Title: Drosophila melanogaster CG42813 Uridine diphosphate glucose pyrophosphatase NUDT14

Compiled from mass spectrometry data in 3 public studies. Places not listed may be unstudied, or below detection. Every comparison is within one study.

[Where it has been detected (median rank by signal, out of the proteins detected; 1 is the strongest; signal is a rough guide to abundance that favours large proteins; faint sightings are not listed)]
• whole body [rank 860 of 3100 (1 study)]
• S2R+ cells [rank 1100 of 4200 (1 study)]
• midgut [rank 830 of 1400 (1 study)]